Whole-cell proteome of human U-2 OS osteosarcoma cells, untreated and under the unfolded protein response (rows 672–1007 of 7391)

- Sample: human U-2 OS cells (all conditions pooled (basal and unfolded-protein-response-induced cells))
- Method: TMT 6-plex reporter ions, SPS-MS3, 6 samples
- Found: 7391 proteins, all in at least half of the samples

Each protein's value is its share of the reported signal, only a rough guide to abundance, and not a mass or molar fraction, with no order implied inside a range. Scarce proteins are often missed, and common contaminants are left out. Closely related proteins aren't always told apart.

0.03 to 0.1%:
{"gene": "AHSA1", "accession": "O95433"}
{"gene": "AIFM1", "accession": "O95831"}
{"gene": "ANP32A", "accession": "P39687"}
{"gene": "ANXA7", "accession": "P20073"}
{"gene": "AP1G1", "accession": "O43747"}
{"gene": "AP3B1", "accession": "O00203"}
{"gene": "ARHGEF2", "accession": "Q92974"}
{"gene": "ASPH", "accession": "Q12797"}
{"gene": "ASS1", "accession": "P00966"}
{"gene": "BAG2", "accession": "O95816"}
{"gene": "BCLAF1", "accession": "Q9NYF8"}
{"gene": "BLMH", "accession": "Q13867"}
{"gene": "CACYBP", "accession": "Q9HB71"}
{"gene": "CAPZA1", "accession": "P52907"}
{"gene": "CAST", "accession": "P20810"}
{"gene": "CAT", "accession": "P04040"}
{"gene": "CAVIN1", "accession": "Q6NZI2"}
{"gene": "CEP131", "accession": "Q9UPN4"}
{"gene": "CIAPIN1", "accession": "Q6FI81"}
{"gene": "CLPX", "accession": "O76031"}
{"gene": "CLTA", "accession": "P09496"}
{"gene": "CNN3", "accession": "Q15417"}
{"gene": "COLGALT1", "accession": "Q8NBJ5"}
{"gene": "CPOX", "accession": "P36551"}
{"gene": "CPSF1", "accession": "Q10570"}
{"gene": "CPSF6", "accession": "Q16630"}
{"gene": "CPSF7", "accession": "Q8N684"}
{"gene": "CRKL", "accession": "P46109"}
{"gene": "CS", "accession": "O75390"}
{"gene": "DDX23", "accession": "Q9BUQ8"}
{"gene": "DDX6", "accession": "P26196"}
{"gene": "DKC1", "accession": "O60832"}
{"gene": "DLAT", "accession": "P10515"}
{"gene": "DNAJA1", "accession": "P31689"}
{"gene": "DNAJC3", "accession": "Q13217"}
{"gene": "DNAJC8", "accession": "O75937"}
{"gene": "DTYMK", "accession": "P23919"}
{"gene": "ECHS1", "accession": "P30084"}
{"gene": "EDC4", "accession": "Q6P2E9"}
{"gene": "EEF1A2", "accession": "Q05639"}
{"gene": "EHBP1L1", "accession": "Q8N3D4"}
{"gene": "EIF2D", "accession": "P41214"}
{"gene": "EIF3G", "accession": "O75821"}
{"gene": "EIF3H", "accession": "O15372"}
{"gene": "ENO2", "accession": "P09104"}
{"gene": "ERC1", "accession": "Q8IUD2"}
{"gene": "ERCC6L", "accession": "Q2NKX8"}
{"gene": "ERO1A", "accession": "Q96HE7"}
{"gene": "ETFA", "accession": "P13804"}
{"gene": "EXOC5", "accession": "O00471"}
{"gene": "EXOC7", "accession": "Q9UPT5"}
{"gene": "EXOSC10", "accession": "Q01780"}
{"gene": "FAM120A", "accession": "Q9NZB2"}
{"gene": "FDXR", "accession": "P22570"}
{"gene": "FERMT2", "accession": "Q96AC1"}
{"gene": "FOXK1", "accession": "P85037"}
{"gene": "FUBP1", "accession": "Q96AE4"}
{"gene": "FUS", "accession": "P35637"}
{"gene": "GBF1", "accession": "Q92538"}
{"gene": "GLRX3", "accession": "O76003"}
{"gene": "GTPBP4", "accession": "Q9BZE4"}
{"gene": "HARS1", "accession": "P12081"}
{"gene": "HECTD1", "accession": "Q9ULT8"}
{"gene": "HGS", "accession": "O14964"}
{"gene": "HIP1R", "accession": "O75146"}
{"gene": "HK2", "accession": "P52789"}
{"gene": "HMGB1", "accession": "P09429"}
{"gene": "HNRNPLL", "accession": "Q8WVV9"}
{"gene": "HNRNPUL2", "accession": "Q1KMD3"}
{"gene": "HP1BP3", "accession": "Q5SSJ5"}
{"gene": "INF2", "accession": "Q27J81"}
{"gene": "INPPL1", "accession": "O15357"}
{"gene": "IQGAP3", "accession": "Q86VI3"}
{"gene": "KDM1A", "accession": "O60341"}
{"gene": "KLC1", "accession": "Q07866"}
{"gene": "KLC2", "accession": "Q9H0B6"}
{"gene": "LASP1", "accession": "Q14847"}
{"gene": "LONP1", "accession": "P36776"}
{"gene": "LRPAP1", "accession": "P30533"}
{"gene": "LSS", "accession": "P48449"}
{"gene": "MANF", "accession": "P55145"}
{"gene": "MAT2A", "accession": "P31153"}
{"gene": "MRTO4", "accession": "Q9UKD2"}
{"gene": "MTOR", "accession": "P42345"}
{"gene": "MYL6", "accession": "P60660"}
{"gene": "MYOF", "accession": "Q9NZM1"}
{"gene": "NAA50", "accession": "Q9GZZ1"}
{"gene": "NAPA", "accession": "P54920"}
{"gene": "NAXE", "accession": "Q8NCW5"}
{"gene": "NCAPH", "accession": "Q15003"}
{"gene": "NCOR2", "accession": "Q9Y618"}
{"gene": "NF1", "accession": "P21359"}
{"gene": "NOL6", "accession": "Q9H6R4"}
{"gene": "OSBP", "accession": "P22059"}
{"gene": "PABPC4", "accession": "Q13310"}
{"gene": "PBRM1", "accession": "Q86U86"}
{"gene": "PCBP2", "accession": "Q15366"}
{"gene": "PCK2", "accession": "Q16822"}
{"gene": "PCM1", "accession": "Q15154"}
{"gene": "PDAP1", "accession": "Q13442"}
{"gene": "PDLIM4", "accession": "P50479"}
{"gene": "PEPD", "accession": "P12955"}
{"gene": "PGM2", "accession": "Q96G03"}
{"gene": "PIK3C2A", "accession": "O00443"}
{"gene": "PLCG1", "accession": "P19174"}
{"gene": "PNN", "accession": "Q9H307"}
{"gene": "PPP5C", "accession": "P53041"}
{"gene": "PRDX2", "accession": "P32119"}
{"gene": "PRDX3", "accession": "P30048"}
{"gene": "PRKAR2A", "accession": "P13861"}
{"gene": "PRKCSH", "accession": "P14314"}
{"gene": "PRMT5", "accession": "O14744"}
{"gene": "PRPF3", "accession": "O43395"}
{"gene": "PRPF40A", "accession": "O75400"}
{"gene": "PSAP", "accession": "P07602"}
{"gene": "PSAT1", "accession": "Q9Y617"}
{"gene": "PSMA5", "accession": "P28066"}
{"gene": "PSMC4", "accession": "P43686"}
{"gene": "PSMD12", "accession": "O00232"}
{"gene": "PSME3", "accession": "P61289"}
{"gene": "PSME4", "accession": "Q14997"}
{"gene": "PTK2", "accession": "Q05397"}
{"gene": "PUS7", "accession": "Q96PZ0"}
{"gene": "RAB7A", "accession": "P51149"}
{"gene": "RANBP1", "accession": "P43487"}
{"gene": "RAP1GDS1", "accession": "P52306"}
{"gene": "RCN1", "accession": "Q15293"}
{"gene": "RFC4", "accession": "P35249"}
{"gene": "RNF20", "accession": "Q5VTR2"}
{"gene": "ROCK1", "accession": "Q13464"}
{"gene": "RPL11", "accession": "P62913"}
{"gene": "RPL12", "accession": "P30050"}
{"gene": "RPL13A", "accession": "P40429"}
{"gene": "RPL8", "accession": "P62917"}
{"gene": "RPLP0", "accession": "P05388"}
{"gene": "RPS11", "accession": "P62280"}
{"gene": "RPS7", "accession": "P62081"}
{"gene": "RRAS", "accession": "P10301"}
{"gene": "RRP1B", "accession": "Q14684"}
{"gene": "SART3", "accession": "Q15020"}
{"gene": "SEPTIN2", "accession": "Q15019"}
{"gene": "SET", "accession": "Q01105"}
{"gene": "SFN", "accession": "P31947"}
{"gene": "SLC25A13", "accession": "Q9UJS0"}
{"gene": "SLC25A24", "accession": "Q6NUK1"}
{"gene": "SMS", "accession": "P52788"}
{"gene": "SNW1", "accession": "Q13573"}
{"gene": "SRGAP2", "accession": "O75044"}
{"gene": "SRP54", "accession": "P61011"}
{"gene": "SRSF1", "accession": "Q07955"}
{"gene": "SSRP1", "accession": "Q08945"}
{"gene": "STAU2", "accession": "Q9NUL3"}
{"gene": "STRN", "accession": "O43815"}
{"gene": "SUB1", "accession": "P53999"}
{"gene": "SUCLG2", "accession": "Q96I99"}
{"gene": "SVIL", "accession": "O95425"}
{"gene": "SYNE1", "accession": "Q8NF91"}
{"gene": "TCERG1", "accession": "O14776"}
{"gene": "TOP1", "accession": "P11387"}
{"gene": "TPM1", "accession": "P09493"}
{"gene": "TPM2", "accession": "P07951"}
{"gene": "TUBA4A", "accession": "P68366"}
{"gene": "TXNRD1", "accession": "Q16881"}
{"gene": "TYMS", "accession": "P04818"}
{"gene": "UNC45A", "accession": "Q9H3U1"}
{"gene": "USP14", "accession": "P54578"}
{"gene": "USP39", "accession": "Q53GS9"}
{"gene": "VAPA", "accession": "Q9P0L0"}
{"gene": "VASP", "accession": "P50552"}
{"gene": "WARS1", "accession": "P23381"}
{"gene": "WBP11", "accession": "Q9Y2W2"}
{"gene": "WDR3", "accession": "Q9UNX4"}
{"gene": "XPO5", "accession": "Q9HAV4"}
{"gene": "XPOT", "accession": "O43592"}
{"gene": "ZC3H11A", "accession": "O75152"}
{"gene": "ZC3H15", "accession": "Q8WU90"}
{"gene": "ZW10", "accession": "O43264"}
{"gene": "ZYX", "accession": "Q15942"}

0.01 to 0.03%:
{"gene": "ABCD3", "accession": "P28288"}
{"gene": "ACAA2", "accession": "P42765"}
{"gene": "ACTR3", "accession": "P61158"}
{"gene": "ADSL", "accession": "P30566"}
{"gene": "AIP", "accession": "O00170"}
{"gene": "AKR1A1", "accession": "P14550"}
{"gene": "ALCAM", "accession": "Q13740"}
{"gene": "ALDH2", "accession": "P05091"}
{"gene": "AP3D1", "accession": "O14617"}
{"gene": "ARFGAP1", "accession": "Q8N6T3"}
{"gene": "ARHGEF1", "accession": "Q92888"}
{"gene": "ARMT1", "accession": "Q9H993"}
{"gene": "ARPC1B", "accession": "O15143"}
{"gene": "ASAP1", "accession": "Q9ULH1"}
{"gene": "ATL3", "accession": "Q6DD88"}
{"gene": "ATP6V1A", "accession": "P38606"}
{"gene": "ATP6V1B2", "accession": "P21281"}
{"gene": "ATXN10", "accession": "Q9UBB4"}
{"gene": "BCAT1", "accession": "P54687"}
{"gene": "BMS1", "accession": "Q14692"}
{"gene": "BTAF1", "accession": "O14981"}
{"gene": "BTF3", "accession": "P20290"}
{"gene": "CALM3", "accession": "P0DP25"}
{"gene": "CAPRIN1", "accession": "Q14444"}
{"gene": "CBR1", "accession": "P16152"}
{"gene": "CCDC88A", "accession": "Q3V6T2"}
{"gene": "CDC27", "accession": "P30260"}
{"gene": "CEP55", "accession": "Q53EZ4"}
{"gene": "CHAMP1", "accession": "Q96JM3"}
{"gene": "CLASP2", "accession": "O75122"}
{"gene": "CLIP2", "accession": "Q9UDT6"}
{"gene": "COPS2", "accession": "P61201"}
{"gene": "CORO7", "accession": "P57737"}
{"gene": "COTL1", "accession": "Q14019"}
{"gene": "CRYAB", "accession": "P02511"}
{"gene": "CRYZ", "accession": "Q08257"}
{"gene": "CSNK2A2", "accession": "P19784"}
{"gene": "CSRP1", "accession": "P21291"}
{"gene": "CTSD", "accession": "P07339"}
{"gene": "CUL4B", "accession": "Q13620"}
{"gene": "CWF19L1", "accession": "Q69YN2"}
{"gene": "DHX29", "accession": "Q7Z478"}
{"gene": "DIS3", "accession": "Q9Y2L1"}
{"gene": "DNAJA2", "accession": "O60884"}
{"gene": "DNAJB1", "accession": "P25685"}
{"gene": "DNTTIP2", "accession": "Q5QJE6"}
{"gene": "DRG1", "accession": "Q9Y295"}
{"gene": "EEF1D", "accession": "P29692"}
{"gene": "EFHD2", "accession": "Q96C19"}
{"gene": "EIF3D", "accession": "O15371"}
{"gene": "EIF3M", "accession": "Q7L2H7"}
{"gene": "EIF5", "accession": "P55010"}
{"gene": "ELP1", "accession": "O95163"}
{"gene": "EMC1", "accession": "Q8N766"}
{"gene": "EPB41L3", "accession": "Q9Y2J2"}
{"gene": "ERP29", "accession": "P30040"}
{"gene": "EXOC4", "accession": "Q96A65"}
{"gene": "FHOD1", "accession": "Q9Y613"}
{"gene": "FKBP10", "accession": "Q96AY3"}
{"gene": "FXR1", "accession": "P51114"}
{"gene": "GCC2", "accession": "Q8IWJ2"}
{"gene": "GSTM3", "accession": "P21266"}
{"gene": "HERC2", "accession": "O95714"}
{"gene": "HNRNPA3", "accession": "P51991"}
{"gene": "HSD17B10", "accession": "Q99714"}
{"gene": "IFI16", "accession": "Q16666"}
{"gene": "ITSN1", "accession": "Q15811"}
{"gene": "JPT2", "accession": "Q9H910"}
{"gene": "KDM3B", "accession": "Q7LBC6"}
{"gene": "KIF23", "accession": "Q02241"}
{"gene": "KIF2C", "accession": "Q99661"}
{"gene": "LEMD3", "accession": "Q9Y2U8"}
{"gene": "LIMA1", "accession": "Q9UHB6"}
{"gene": "LTN1", "accession": "O94822"}
{"gene": "MAP7D1", "accession": "Q3KQU3"}
{"gene": "MAPK1", "accession": "P28482"}
{"gene": "MAPRE1", "accession": "Q15691"}
{"gene": "MMS19", "accession": "Q96T76"}
{"gene": "MOGS", "accession": "Q13724"}
{"gene": "MRC2", "accession": "Q9UBG0"}
{"gene": "NAP1L4", "accession": "Q99733"}
{"gene": "NIPBL", "accession": "Q6KC79"}
{"gene": "NOC3L", "accession": "Q8WTT2"}
{"gene": "NOP58", "accession": "Q9Y2X3"}
{"gene": "NSFL1C", "accession": "Q9UNZ2"}
{"gene": "NUCB1", "accession": "Q02818"}
{"gene": "NUDCD1", "accession": "Q96RS6"}
{"gene": "NUDT21", "accession": "O43809"}
{"gene": "NUP107", "accession": "P57740"}
{"gene": "NUP50", "accession": "Q9UKX7"}
{"gene": "NXF1", "accession": "Q9UBU9"}
{"gene": "OAT", "accession": "P04181"}
{"gene": "P4HA2", "accession": "O15460"}
{"gene": "PAPOLA", "accession": "P51003"}
{"gene": "PARP4", "accession": "Q9UKK3"}
{"gene": "PDXDC1", "accession": "Q6P996"}
{"gene": "PHF3", "accession": "Q92576"}
{"gene": "PHLDB1", "accession": "Q86UU1"}
{"gene": "PICALM", "accession": "Q13492"}
{"gene": "PITPNB", "accession": "P48739"}
{"gene": "PLXNB2", "accession": "O15031"}
{"gene": "POLA1", "accession": "P09884"}
{"gene": "POLR1A", "accession": "O95602"}
{"gene": "PRIM2", "accession": "P49643"}
{"gene": "PSMA6", "accession": "P60900"}
{"gene": "RAB11B", "accession": "Q15907"}
{"gene": "RAB3GAP1", "accession": "Q15042"}
{"gene": "RB1", "accession": "P06400"}
{"gene": "RBM12", "accession": "Q9NTZ6"}
{"gene": "RBM17", "accession": "Q96I25"}
{"gene": "RPL23", "accession": "P62829"}
{"gene": "RPS12", "accession": "P25398"}
{"gene": "RPS13", "accession": "P62277"}
{"gene": "SACS", "accession": "Q9NZJ4"}
{"gene": "SCFD1", "accession": "Q8WVM8"}
{"gene": "SCRN1", "accession": "Q12765"}
{"gene": "SDHA", "accession": "P31040"}
{"gene": "SEPTIN11", "accession": "Q9NVA2"}
{"gene": "SF3A3", "accession": "Q12874"}
{"gene": "SKIC3", "accession": "Q6PGP7"}
{"gene": "SLC25A3", "accession": "Q00325"}
{"gene": "SLC4A1AP", "accession": "Q9BWU0"}
{"gene": "SLTM", "accession": "Q9NWH9"}
{"gene": "SMARCA4", "accession": "P51532"}
{"gene": "SMG1", "accession": "Q96Q15"}
{"gene": "SPECC1L", "accession": "Q69YQ0"}
{"gene": "SPR", "accession": "P35270"}
{"gene": "SRRM2", "accession": "Q9UQ35"}
{"gene": "TATDN1", "accession": "Q6P1N9"}
{"gene": "TBCE", "accession": "Q15813"}
{"gene": "TBRG4", "accession": "Q969Z0"}
{"gene": "TEX10", "accession": "Q9NXF1"}
{"gene": "TFG", "accession": "Q92734"}
{"gene": "TIMM50", "accession": "Q3ZCQ8"}
{"gene": "TK1", "accession": "P04183"}
{"gene": "TMOD3", "accession": "Q9NYL9"}
{"gene": "TMX1", "accession": "Q9H3N1"}
{"gene": "TOMM34", "accession": "Q15785"}
{"gene": "TRIP13", "accession": "Q15645"}
{"gene": "TRMT5", "accession": "Q32P41"}
{"gene": "TTC4", "accession": "O95801"}
{"gene": "TTF2", "accession": "Q9UNY4"}
{"gene": "TUBGCP2", "accession": "Q9BSJ2"}
{"gene": "TWF1", "accession": "Q12792"}
{"gene": "U2SURP", "accession": "O15042"}
{"gene": "UBA3", "accession": "Q8TBC4"}
{"gene": "UBE2O", "accession": "Q9C0C9"}
{"gene": "UBTF", "accession": "P17480"}
{"gene": "UHRF1", "accession": "Q96T88"}
{"gene": "USP11", "accession": "P51784"}
{"gene": "USP15", "accession": "Q9Y4E8"}
{"gene": "VBP1", "accession": "P61758"}
{"gene": "WDHD1", "accession": "O75717"}
{"gene": "WDR12", "accession": "Q9GZL7"}
{"gene": "WDR43", "accession": "Q15061"}
{"gene": "XAB2", "accession": "Q9HCS7"}
{"gene": "XPNPEP1", "accession": "Q9NQW7"}
{"gene": "YME1L1", "accession": "Q96TA2"}